## Membrane-fraction proteome of cultured mouse mesothelial cells from a sequential liver fluke co-culture model [1-458 of 5961]

After crossing the gut wall, juveniles of the liver fluke Fasciola hepatica travel through the peritoneal cavity, which is lined by mesothelial cells. In this sequential model, juveniles were first exposed to intestinal epithelial cells and then to cultured mouse mesothelial cells. The host cells were fractionated. This page pools the mesothelial membrane fraction across control and co-culture conditions.

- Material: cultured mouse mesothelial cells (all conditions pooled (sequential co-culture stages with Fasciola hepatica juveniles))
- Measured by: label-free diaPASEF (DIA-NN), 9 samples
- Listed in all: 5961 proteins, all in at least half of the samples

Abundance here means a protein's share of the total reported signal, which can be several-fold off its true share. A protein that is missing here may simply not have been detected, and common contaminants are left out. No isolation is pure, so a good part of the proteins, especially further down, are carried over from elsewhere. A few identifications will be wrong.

Hsp90b1: 1.3%, annotated in: endoplasmic reticulum and sarcoplasmic reticulum lumen; Hspe1: 0.99%, annotated in: mitochondrion; Actb/Actg1: 0.95%, annotated in: cytoplasm and cytoskeleton; Hspa5: 0.83%, annotated in: endoplasmic reticulum and melanosome; Vim: 0.79%, annotated in: cytoplasm and cytoskeleton; Hspd1: 0.72%, annotated in: mitochondrion; Trap1: 0.62%, annotated in: mitochondrion; Eef1a1: 0.62%, annotated in: cytoplasm and nucleus; Atp5f1b: 0.57%, annotated in: mitochondrion; Pdia3: 0.56%, annotated in: endoplasmic reticulum and melanosome; P4hb: 0.54%, annotated in: endoplasmic reticulum and melanosome; Gapdh: 0.49%, annotated in: cytoplasm and cytosol; Aldh2: 0.46%, annotated in: mitochondrion; Slc25a5: 0.43%, annotated in: mitochondrion and membrane; Hspa8: 0.42%, annotated in: cytoplasm and melanosome; Calr: 0.41%, annotated in: endoplasmic reticulum and cytoplasm; Ppia: 0.4%, annotated in: cytoplasm and secreted.
Idh3a: 0.38%, annotated in: mitochondrion; H2ac21: 0.35%, annotated in: nucleus and chromosome; Hnrnpa2b1: 0.34%, annotated in: nucleus and nucleoplasm; Ran: 0.33%, annotated in: nucleus and cytoplasm; Slc25a3: 0.32%, annotated in: mitochondrion; Cs: 0.31%, annotated in: mitochondrion; Rap1a/Rap1b: 0.3%, annotated in: cell membrane and cell junction; Rab7a: 0.28%, annotated in: cytoplasmic vesicle and phagosome membrane; Hspa9: 0.28%, annotated in: mitochondrion and nucleus; Rpl22: 0.28%, annotated in: cytoplasm; Ephx1: 0.28%, annotated in: microsome membrane and endoplasmic reticulum; Shmt2: 0.28%, annotated in: mitochondrion and cytoplasm; Hnrnpa3: 0.27%, annotated in: nucleus; Got2: 0.27%, annotated in: mitochondrion and cell membrane; Eef2: 0.27%, annotated in: cytoplasm and nucleus; Rpl27: 0.27%, annotated in: cytoplasm and cytosol; Lrrc59: 0.27%, annotated in: microsome membrane and endoplasmic reticulum.
Hnrnpa1: 0.26%, annotated in: nucleus and cytoplasm; Ak2: 0.26%, annotated in: mitochondrion; Aco2: 0.25%, annotated in: mitochondrion; Prdx4: 0.25%, annotated in: cytoplasm and endoplasmic reticulum; Ckap4: 0.25%, annotated in: endoplasmic reticulum and cell membrane; Crot: 0.25%, annotated in: peroxisome; Ssbp1: 0.24%, annotated in: mitochondrion; Acat1: 0.24%, annotated in: mitochondrion; Rps27a: 0.23%, annotated in: cytoplasm and nucleus; Prdx5: 0.23%, annotated in: mitochondrion and cytoplasm; Hyou1: 0.23%, annotated in: endoplasmic reticulum; Mdh2: 0.23%, annotated in: mitochondrion; Hnrnpu: 0.23%, annotated in: nucleus and chromosome; Vnn1: 0.22%, annotated in: cell membrane; Hsp90ab1: 0.22%, annotated in: cytoplasm and melanosome; Rcn3: 0.22%, annotated in: endoplasmic reticulum; Tuba1a/Tuba1c: 0.22%, annotated in: cytoplasm and cytoskeleton.
Rps9: 0.21%, annotated in: cytoplasm and nucleus; Rpl18: 0.2%, annotated in: cytoplasm and cytosol; Ctsz: 0.2%, annotated in: lysosome; Ganab: 0.2%, annotated in: endoplasmic reticulum and Golgi; H4c1: 0.2%, annotated in: nucleus and chromosome; Cyb5a: 0.2%, annotated in: endoplasmic reticulum and microsome membrane; Rhoc/Rhoa: 0.2%, annotated in: cell membrane and cleavage furrow; Hnrnpc: 0.2%, annotated in: nucleus; Rps8: 0.19%, annotated in: cytoplasm and membrane; Rpl6: 0.19%, annotated in: cytoplasm and cytosol; Pkm: 0.19%, annotated in: cytoplasm and nucleus; Tubb5: 0.19%, annotated in: cytoplasm and cytoskeleton; Hnrnpk: 0.19%, annotated in: cytoplasm and nucleus; Nup93: 0.19%, annotated in: nucleus and nuclear pore complex; Scp2: 0.19%, annotated in: cytoplasm and peroxisome; Eef1g: 0.19%; Lman2: 0.19%, annotated in: Golgi.
Srsf1: 0.18%, annotated in: cytoplasm and nucleus; Rpl27a: 0.18%, annotated in: cytoplasm; Dlst: 0.18%, annotated in: mitochondrion and nucleus; Prkcsh: 0.18%, annotated in: endoplasmic reticulum; Txndc12: 0.18%, annotated in: endoplasmic reticulum; Ahnak: 0.18%; Ppib: 0.18%, annotated in: endoplasmic reticulum and melanosome; Vat1: 0.18%, annotated in: cytoplasm and mitochondrion; Dhx9: 0.17%, annotated in: nucleus and nucleoplasm; Rab11b/Rab11a: 0.17%, annotated in: recycling endosome membrane and cytoplasmic vesicle; Nup85: 0.17%, annotated in: nucleus and nuclear pore complex; Ncl: 0.17%, annotated in: nucleus and nucleolus; Acadl: 0.17%, annotated in: mitochondrion; Slc25a4/Slc25a5: 0.17%, annotated in: mitochondrion and membrane; Phb2: 0.17%, annotated in: mitochondrion and cytoplasm; Hadhb: 0.17%, annotated in: mitochondrion and endoplasmic reticulum; Calu: 0.17%, annotated in: endoplasmic reticulum and Golgi.
Rbbp4/Rbbp7: 0.17%, annotated in: nucleus and chromosome; Cltc: 0.17%, annotated in: cytoplasmic vesicle membrane and membrane; Ethe1: 0.16%, annotated in: cytoplasm and nucleus; Slc25a13: 0.16%, annotated in: mitochondrion; Rps18: 0.16%, annotated in: cytoplasm; Rpl10a: 0.16%, annotated in: cytoplasm; Hm13: 0.16%, annotated in: endoplasmic reticulum and membrane; Lrpprc: 0.16%, annotated in: mitochondrion and nucleus; Rpl14: 0.16%, annotated in: cytoplasm; Rpl19: 0.16%, annotated in: cytoplasm; Anxa2: 0.16%, annotated in: secreted and extracellular space; Ogdh: 0.16%, annotated in: mitochondrion and nucleus; Rps14: 0.16%, annotated in: cytoplasm and nucleus; Cyb5r3: 0.15%, annotated in: endoplasmic reticulum and mitochondrion; Hsd17b10: 0.15%, annotated in: mitochondrion; Arf4/Arf1/Arf5/…: 0.15%, annotated in: Golgi and membrane; Rpl23a: 0.15%, annotated in: cytoplasm and nucleus.
Rps3a: 0.15%, annotated in: cytoplasm and nucleus; Rpl26: 0.15%, annotated in: cytoplasm; Ssr1: 0.15%, annotated in: endoplasmic reticulum; Rps4x: 0.15%, annotated in: cytoplasm and nucleus; Rpl13: 0.15%, annotated in: cytoplasm; Rpl32: 0.15%, annotated in: cytoplasm; Tufm: 0.15%, annotated in: mitochondrion; Npm1: 0.15%, annotated in: nucleus and nucleolus; Ddost: 0.15%, annotated in: endoplasmic reticulum; Fkbp9: 0.15%, annotated in: endoplasmic reticulum; Pdia6: 0.15%, annotated in: endoplasmic reticulum and cell membrane; Rpl4: 0.15%, annotated in: cytoplasm; Serpinh1: 0.15%, annotated in: endoplasmic reticulum; Rpl12: 0.14%, annotated in: cytoplasm; Cnpy2: 0.14%, annotated in: endoplasmic reticulum; Rps16: 0.14%, annotated in: cytoplasm and nucleus; Fus: 0.14%, annotated in: nucleus.
Rpl7a: 0.14%, annotated in: cytoplasm; Cox4i1: 0.14%, annotated in: mitochondrion; Sdha: 0.14%, annotated in: mitochondrion; Rps27/Rps27l: 0.14%, annotated in: cytoplasm and nucleus; Pcbp1: 0.13%, annotated in: nucleus and cytoplasm; Ddx39a/Ddx39b: 0.13%, annotated in: nucleus and cytoplasm; Aldoa: 0.13%, annotated in: cytoplasm and myofibril; Prdx1: 0.13%, annotated in: cytoplasm; Rpn1: 0.13%, annotated in: endoplasmic reticulum; Hnrnpab: 0.13%, annotated in: nucleus and cytoplasm; Mthfd1l: 0.13%, annotated in: mitochondrion; Dlat: 0.13%, annotated in: mitochondrion; Fkbp11: 0.13%, annotated in: membrane; Rps25: 0.13%, annotated in: cytoplasm; Gnai2: 0.13%, annotated in: cytoplasm and cytoskeleton; Vdac2: 0.13%, annotated in: mitochondrion and membrane; Gng12: 0.13%, annotated in: cell membrane.
Canx: 0.13%, annotated in: endoplasmic reticulum and mitochondrion; Rpl34: 0.13%, annotated in: cytoplasm and cytosol; H3-5/H3c1/H3c2/…: 0.13%, annotated in: nucleus and chromosome; Rps13: 0.12%, annotated in: cytoplasm and nucleus; Hadha: 0.12%, annotated in: mitochondrion; Rps2: 0.12%, annotated in: cytoplasm and nucleus; Ldha: 0.12%, annotated in: cytoplasm; Rps3: 0.12%, annotated in: cytoplasm and nucleus; Gnb1: 0.12%; Atp5f1e: 0.12%, annotated in: mitochondrion; Syncrip: 0.12%, annotated in: nucleus and nucleoplasm; Acaa2: 0.12%, annotated in: mitochondrion; Rpl35: 0.12%, annotated in: cytoplasm; Txndc5: 0.12%, annotated in: endoplasmic reticulum; Rpl7: 0.12%, annotated in: cytoplasm; Oxct1: 0.12%, annotated in: mitochondrion; Nsf: 0.11%, annotated in: cytoplasm.
Gfm1: 0.11%, annotated in: mitochondrion; Rpl10: 0.11%, annotated in: cytoplasm; H2bc7/H2bc14/H2bc3/…: 0.11%, annotated in: nucleus and chromosome; Rpl15: 0.11%, annotated in: cytoplasm; Tst: 0.11%, annotated in: mitochondrion; Lrpap1: 0.11%, annotated in: rough endoplasmic reticulum lumen and endoplasmic reticulum; Txnrd1: 0.11%, annotated in: cytoplasm; Rpl18a: 0.11%, annotated in: cytoplasm; Rps6: 0.11%, annotated in: cytoplasm and nucleus; Rps7: 0.11%, annotated in: cytoplasm and cytoskeleton; Rpn2: 0.11%, annotated in: endoplasmic reticulum; Mrpl12: 0.11%, annotated in: mitochondrion; Eno1: 0.11%, annotated in: cytoplasm and cell membrane; Grpel1: 0.11%, annotated in: mitochondrion; Lamp1: 0.11%, annotated in: lysosome and endosome membrane; Vcp: 0.11%, annotated in: cytoplasm and cytosol; U2surp: 0.11%, annotated in: nucleus.
Rpl23: 0.11%, annotated in: cytoplasm; Mgst1: 0.11%, annotated in: endoplasmic reticulum and mitochondrion; Atp5f1c: 0.11%; Rpl31: 0.11%, annotated in: cytoplasm; Rab1b: 0.11%, annotated in: cytoplasm and membrane; Pck2: 0.11%, annotated in: mitochondrion; Rps20: 0.11%, annotated in: cytoplasm; Ap2s1: 0.11%, annotated in: cell membrane and membrane; Hnrnpl: 0.11%, annotated in: nucleus and nucleoplasm; Rpl13a: 0.11%, annotated in: cytoplasm; Eif4a2/Eif4a1: 0.1%; Abcb1b/Abcb1a: 0.1%, annotated in: cell membrane and apical cell membrane; Rack1: 0.1%, annotated in: cell membrane and cytoplasm; Hnrnpd: 0.1%, annotated in: nucleus and cytoplasm; Snrpd3: 0.1%, annotated in: cytoplasm and cytosol; Ddx5: 0.1%, annotated in: nucleus and nucleolus; Txn: 0.1%, annotated in: nucleus and cytoplasm.
Rab14: 0.1%, annotated in: recycling endosome and early endosome membrane; Pgrmc1: 0.1%, annotated in: microsome membrane and endoplasmic reticulum; Ndufs1: 0.1%, annotated in: mitochondrion; Pgk1: 0.1%, annotated in: cytoplasm and cytosol; Hnrnpm: 0.1%, annotated in: nucleus; Rab1a: 0.1%, annotated in: Golgi and endoplasmic reticulum; Mtco2: 0.1%, annotated in: mitochondrion; Cat: 0.1%, annotated in: peroxisome; Fbl: 0.099%, annotated in: nucleus and nucleolus; Pdha1: 0.099%, annotated in: mitochondrion; Fh: 0.099%, annotated in: mitochondrion and cytoplasm; Atp1a1: 0.099%, annotated in: cell membrane and basolateral cell membrane; Tubb4a: 0.098%, annotated in: cytoplasm and cytoskeleton; Rac1: 0.097%, annotated in: cell membrane and melanosome; Slc3a2: 0.097%, annotated in: apical cell membrane and cell membrane; Rpl3: 0.096%, annotated in: nucleus and nucleolus; Cav1: 0.096%, annotated in: Golgi and cell membrane.
Acot5: 0.095%, annotated in: peroxisome; Rps15a: 0.095%, annotated in: cytoplasm and nucleus; Khsrp: 0.094%, annotated in: nucleus and cytoplasm; Pa2g4: 0.094%, annotated in: cytoplasm and nucleus; Rpsa: 0.092%, annotated in: cell membrane and cytoplasm; Ces1b: 0.092%; Abcb1a: 0.092%, annotated in: cell membrane and apical cell membrane; Rps11: 0.091%, annotated in: cytoplasm and nucleus; Rpl8: 0.091%, annotated in: cytoplasm; Hnrnph1: 0.091%, annotated in: nucleus and nucleoplasm; Rplp0: 0.091%, annotated in: nucleus and cytoplasm; Rab18: 0.091%, annotated in: endoplasmic reticulum and Golgi; Plec: 0.09%, annotated in: cytoplasm and cytoskeleton; Rab33b: 0.09%, annotated in: Golgi and preautophagosomal structure membrane; Stt3a: 0.09%, annotated in: endoplasmic reticulum; Tuba4a: 0.09%, annotated in: cytoplasm and cytoskeleton; Rab6a: 0.089%, annotated in: Golgi and cytoplasmic vesicle.
Rexo2: 0.089%, annotated in: mitochondrion and cytoplasm; Snrpe: 0.089%, annotated in: cytoplasm and cytosol; Ndufa4: 0.088%, annotated in: mitochondrion; Ywhae: 0.088%, annotated in: nucleus and cytoplasm; Hnrnpa0: 0.088%, annotated in: nucleus; Sccpdh: 0.088%; Cyb5b: 0.088%, annotated in: mitochondrion; Itgb1: 0.087%, annotated in: cell membrane and cell projection; Pmpca: 0.087%, annotated in: mitochondrion; Tfrc: 0.087%, annotated in: cell membrane and melanosome; Atp2a2: 0.085%, annotated in: endoplasmic reticulum and sarcoplasmic reticulum membrane; Nsdhl: 0.085%, annotated in: endoplasmic reticulum and lipid droplet; Tmed10: 0.084%, annotated in: endoplasmic reticulum and Golgi; Acot2: 0.084%, annotated in: mitochondrion; Rpl36: 0.084%, annotated in: cytoplasm and cytosol; Gnb2: 0.083%, annotated in: cytoplasm and perinuclear region; Ak3: 0.083%, annotated in: mitochondrion.
Nono: 0.083%, annotated in: nucleus and nucleolus; Pdhb: 0.083%, annotated in: mitochondrion; Ctsd: 0.083%, annotated in: lysosome and melanosome; Plp2: 0.083%, annotated in: membrane; Ptbp2: 0.082%, detected in 8 of 9, annotated in: nucleus; Sec61b: 0.082%, annotated in: endoplasmic reticulum; Phb1: 0.082%, annotated in: mitochondrion and nucleus; Rpl35a: 0.081%, annotated in: cytoplasm; Acta1: 0.081%, annotated in: cytoplasm and cytoskeleton; Rpl21: 0.081%, annotated in: cytoplasm and cytosol; Kpnb1: 0.081%, annotated in: cytoplasm and nucleus; Pdia4: 0.08%, annotated in: endoplasmic reticulum and melanosome; Hnrnpf: 0.08%, annotated in: nucleus and nucleoplasm; Sod2: 0.08%, annotated in: mitochondrion; Sumo1: 0.08%, annotated in: nucleus and cytoplasm; Glud1: 0.08%, annotated in: mitochondrion and endoplasmic reticulum; Tagln2: 0.08%.
Ap2m1: 0.079%, annotated in: cell membrane and membrane; Rpl11: 0.079%, annotated in: nucleus and nucleolus; Eif6: 0.079%, annotated in: cytoplasm and nucleus; Snd1: 0.078%, annotated in: cytoplasm and nucleus; Gnas: 0.078%, annotated in: cell membrane and apical cell membrane; Rab35: 0.078%, annotated in: cell membrane and membrane; Erp44: 0.078%, annotated in: endoplasmic reticulum; Ssr4: 0.078%, annotated in: endoplasmic reticulum; Ces1h: 0.078%; Srsf7: 0.077%, annotated in: nucleus and cytoplasm; Timm13: 0.077%, annotated in: mitochondrion; Hsp90aa1: 0.077%, annotated in: nucleus and cytoplasm; Hibadh: 0.077%, annotated in: mitochondrion; Pabpc1: 0.077%, annotated in: cytoplasm and stress granule; Khdrbs1: 0.076%, annotated in: nucleus and cytoplasm; Rpl24: 0.076%, annotated in: cytoplasm; Lap3: 0.075%, annotated in: cytoplasm.
Suclg1: 0.075%, annotated in: mitochondrion; Tmx1: 0.075%, annotated in: endoplasmic reticulum and mitochondrion; Cct8: 0.075%, annotated in: cytoplasm and cytoskeleton; Rbmx: 0.075%, annotated in: nucleus; Rps19: 0.074%, annotated in: cytoplasm and nucleus; Elavl1: 0.074%, annotated in: cytoplasm and nucleus; Gpd2: 0.073%, annotated in: mitochondrion; Agk: 0.073%, annotated in: mitochondrion; Mthfd1: 0.073%, annotated in: cytoplasm; Rpl17: 0.073%, annotated in: cytoplasm; Aifm1: 0.073%, annotated in: mitochondrion and cytoplasm; Rpl30: 0.072%, annotated in: cytoplasm; Rps28: 0.072%, annotated in: cytoplasm and cytosol; Eif4a3: 0.072%, annotated in: nucleus and cytoplasm; Sfxn1: 0.072%, annotated in: mitochondrion; P4ha1: 0.072%, annotated in: endoplasmic reticulum; Pgrmc2: 0.071%, annotated in: membrane and nucleus.
Sptlc1: 0.071%, annotated in: endoplasmic reticulum; Rpl29: 0.071%, annotated in: cytoplasm; Uqcrc1: 0.071%, annotated in: mitochondrion; Atp5me: 0.071%, annotated in: mitochondrion; Anxa5: 0.071%; Ctsb: 0.07%, annotated in: lysosome and melanosome; Bsg: 0.07%, annotated in: cell membrane and photoreceptor inner segment; Iars2: 0.07%, annotated in: mitochondrion; Cpt2: 0.07%, annotated in: mitochondrion; C1qbp: 0.07%, annotated in: mitochondrion and nucleus; Rtn3: 0.07%, annotated in: endoplasmic reticulum and Golgi; Lamp2: 0.07%, annotated in: lysosome and endosome membrane; Tkt: 0.07%; Idh3b: 0.069%; Gnai3: 0.069%, annotated in: cytoplasm and cell membrane; Rps12: 0.069%, annotated in: nucleus and nucleolus; Lman1: 0.069%, annotated in: endoplasmic reticulum and Golgi.
Vdac1: 0.068%, annotated in: mitochondrion and cell membrane; Srsf3: 0.068%, annotated in: nucleus and cytoplasm; Uggt1: 0.068%, annotated in: endoplasmic reticulum; Suclg2: 0.068%, annotated in: mitochondrion; Nup107: 0.068%, annotated in: nucleus and nuclear pore complex; Clpp: 0.068%, annotated in: mitochondrion; Lgmn: 0.068%, annotated in: lysosome; Ap2a1: 0.068%, annotated in: cell membrane and membrane; Rps5: 0.067%, annotated in: cytoplasm and nucleus; Alyref: 0.067%, annotated in: nucleus and cytoplasm; Rab10: 0.067%, annotated in: cytoplasmic vesicle membrane and Golgi; Aga: 0.067%, annotated in: lysosome; Erp29: 0.067%, annotated in: endoplasmic reticulum and melanosome; Snrpg: 0.066%, annotated in: cytoplasm and cytosol; Rbbp7: 0.066%, annotated in: nucleus; Rps10: 0.066%, annotated in: cytoplasm and nucleus; H2ac4/H2ac6/H2ac7/…: 0.066%, annotated in: nucleus and chromosome.
Rps21: 0.066%, annotated in: cytoplasm and cytosol; Ivd: 0.066%, annotated in: mitochondrion; Cfl1: 0.066%, annotated in: nucleus and cytoplasm; Snrnp200: 0.066%, annotated in: nucleus; Ap2b1: 0.066%, annotated in: cell membrane and membrane; Snrpb: 0.065%, annotated in: cytoplasm and cytosol; Slc25a40: 0.065%, annotated in: mitochondrion; U2af2: 0.065%, annotated in: nucleus; Sucla2: 0.065%, annotated in: mitochondrion; Rpl9: 0.065%, annotated in: cytoplasm; Pmpcb: 0.064%, annotated in: mitochondrion; Flna: 0.064%, annotated in: cytoplasm and cell cortex; Colgalt1: 0.064%, annotated in: endoplasmic reticulum; Ddx21: 0.064%, annotated in: nucleus and nucleolus; Hmgb1: 0.063%, annotated in: nucleus and cytoplasm; Nop56: 0.063%, annotated in: nucleus and nucleolus; Ube2i: 0.063%, annotated in: nucleus and cytoplasm.
Snrpd2: 0.063%, annotated in: cytoplasm and cytosol; Lamb1: 0.063%, annotated in: secreted and extracellular space; Gls: 0.063%, annotated in: mitochondrion and cytoplasm; Kars1: 0.062%, annotated in: cytoplasm and cytosol; Cavin1: 0.062%, annotated in: membrane and caveola; Ybx1: 0.062%, annotated in: cytoplasm and nucleus; Vamp3: 0.062%, annotated in: early endosome membrane and recycling endosome membrane; Erh: 0.062%, annotated in: nucleus; Idh3g: 0.061%, annotated in: mitochondrion; Snrnp70: 0.061%, annotated in: nucleus and nucleoplasm; Rab21: 0.061%, annotated in: endoplasmic reticulum and Golgi; Atad3a: 0.061%, annotated in: mitochondrion; Mybbp1a: 0.061%, annotated in: nucleus and nucleolus; Uqcrc2: 0.061%, annotated in: mitochondrion; Trim28: 0.061%, annotated in: nucleus; Hadh: 0.06%, annotated in: mitochondrion and nucleus; Nipsnap1: 0.06%, annotated in: mitochondrion.
Tmem43: 0.06%, annotated in: endoplasmic reticulum and nucleus; Tecr: 0.06%, annotated in: endoplasmic reticulum; Fau: 0.06%, annotated in: nucleus and cytoplasm; Sec11a: 0.059%, annotated in: endoplasmic reticulum; Uqcrfs1: 0.059%, annotated in: mitochondrion; Atp5pb: 0.059%, annotated in: mitochondrion; Fkbp2: 0.059%, annotated in: endoplasmic reticulum; Tardbp: 0.058%, annotated in: nucleus and cytoplasm; Pgk2/Pgk1: 0.058%, annotated in: cytoplasm; Tpd52l2: 0.058%; Gstp1: 0.058%, annotated in: cytoplasm and mitochondrion; Aldh6a1: 0.058%, annotated in: mitochondrion; Dld: 0.058%, annotated in: mitochondrion and nucleus; Cd44: 0.058%, annotated in: cell membrane and cell projection; Cbx5: 0.058%, annotated in: nucleus and chromosome; Rnps1: 0.057%, annotated in: nucleus and cytoplasm; Sfpq: 0.057%, annotated in: nucleus and cytoplasm.
Snu13: 0.057%, annotated in: nucleus and nucleolus; Rpl5: 0.056%, annotated in: cytoplasm and nucleus; Dad1: 0.056%, annotated in: endoplasmic reticulum; Lonp1: 0.056%, annotated in: mitochondrion; Nup98: 0.056%, annotated in: nucleus and nuclear pore complex; Mydgf: 0.056%, annotated in: secreted and endoplasmic reticulum; Rpl28: 0.056%, annotated in: cytoplasm; Hnrnpr: 0.056%; Ptbp1: 0.056%, annotated in: nucleus; Ero1a: 0.056%, annotated in: endoplasmic reticulum and Golgi; Tomm70: 0.055%, annotated in: mitochondrion; Eif4a1: 0.055%, annotated in: cytoplasm and perinuclear region; Sarnp: 0.055%, annotated in: nucleus; Nup205: 0.055%; Rps26: 0.055%, annotated in: cytoplasm and cytosol; Nop2: 0.055%, annotated in: nucleus and nucleolus; Mesd: 0.055%, annotated in: endoplasmic reticulum.
Ap1b1/Ap2b1: 0.055%, annotated in: cytoplasmic vesicle and clathrin-coated vesicle membrane; Akr1b1: 0.053%, annotated in: cytoplasm; Tmed9: 0.053%, annotated in: endoplasmic reticulum and Golgi; Acad9: 0.053%, annotated in: mitochondrion; Ptges3: 0.053%, annotated in: cytoplasm; Spryd4: 0.053%; Prdx3: 0.053%, annotated in: mitochondrion and cytoplasm; Spcs1: 0.053%, annotated in: endoplasmic reticulum; Tmx3: 0.052%, annotated in: endoplasmic reticulum; Pcbp2: 0.052%, annotated in: nucleus and cytoplasm; Gcdh: 0.052%, annotated in: mitochondrion; Prpf8: 0.052%, annotated in: nucleus; Sf3b3: 0.052%, annotated in: nucleus; Ppp1ca/Ppp1cb/Ppp1cc: 0.052%, annotated in: cytoplasm and nucleus; Sec22b: 0.052%, annotated in: endoplasmic reticulum and Golgi; Timm44: 0.052%, annotated in: mitochondrion; Matr3: 0.052%, annotated in: nucleus.
Magoh/Magohb: 0.052%, annotated in: nucleus and cytoplasm; Arl8b: 0.052%, annotated in: late endosome membrane and lysosome; Rps23: 0.052%, annotated in: cytoplasm and cytosol; Arl8a/Arl8b: 0.052%, annotated in: late endosome membrane and lysosome; Qki: 0.052%, annotated in: cytoplasm and nucleus; Rtcb: 0.052%, annotated in: nucleus and cytoplasm; Arpc3: 0.051%, annotated in: cytoplasm and cytoskeleton; Vps35: 0.051%, annotated in: cytoplasm and membrane; Hsd17b12: 0.051%, annotated in: endoplasmic reticulum; Cct3: 0.051%, annotated in: cytoplasm; Sf3b2: 0.051%, annotated in: nucleus; Mix23: 0.051%; Ddx39b: 0.051%, annotated in: nucleus and cytoplasm; Nup155: 0.051%, annotated in: nucleus and nuclear pore complex; Pgd: 0.051%, annotated in: cytoplasm; Surf4: 0.051%, annotated in: endoplasmic reticulum and Golgi; Ppa2: 0.051%, annotated in: mitochondrion.
Sec61a1: 0.05%, annotated in: endoplasmic reticulum; Ddx1: 0.05%, annotated in: nucleus and cytoplasm; Fdx1: 0.05%, annotated in: mitochondrion; Rab5c: 0.05%, annotated in: cell membrane and early endosome membrane; Nup54: 0.05%, annotated in: nucleus and nuclear pore complex; Spcs2: 0.05%, annotated in: endoplasmic reticulum; Sf3b1: 0.05%, annotated in: nucleus; Nudt21: 0.05%, annotated in: nucleus and cytoplasm; Tmed5: 0.05%, annotated in: endoplasmic reticulum and Golgi; Sdhc: 0.049%, annotated in: mitochondrion; Ndufa13: 0.049%, annotated in: mitochondrion and nucleus; Lyrm4: 0.049%, annotated in: mitochondrion and nucleus; Timm50: 0.049%, annotated in: mitochondrion; Ilf3: 0.049%, annotated in: nucleus and nucleolus; Pc: 0.049%, annotated in: mitochondrion; Pcyox1: 0.049%, annotated in: lysosome; Sap18: 0.049%, annotated in: nucleus and cytoplasm.
Vapb: 0.049%, annotated in: endoplasmic reticulum; Nme1: 0.049%, annotated in: cytoplasm and nucleus; Bzw2: 0.048%, annotated in: cytoplasm; Lgals3: 0.048%, annotated in: cytoplasm and nucleus; Calm1/Calm2/Calm3: 0.048%, annotated in: cytoplasm and cytoskeleton; Cox6b1: 0.048%, annotated in: mitochondrion; Ranbp1: 0.048%; Sumo2: 0.048%, annotated in: nucleus and pml body; Prps2: 0.047%; Bub3: 0.047%, annotated in: nucleus and chromosome; D2hgdh: 0.047%, annotated in: mitochondrion; Tmed4: 0.047%, annotated in: endoplasmic reticulum; Dhx30: 0.047%, annotated in: cytoplasm and mitochondrion; Bdh1: 0.047%, annotated in: mitochondrion; Tomm40: 0.047%, annotated in: mitochondrion; Actn3/Actn4/Actn1: 0.046%.

Endoplasmic reticulum chaperones (Hsp90b1, Hspa5, P4hb, Calr, Hyou1) and mitochondrial matrix proteins (Hspe1, Hspd1, Trap1, Cs, Aco2) lead the list, which marks this as a crude organelle-rich membrane fraction. The GPI-anchored ectoenzyme pantetheinase (Vnn1) is among the more abundant proteins. Nuclear RNA-binding hnRNPs are also present.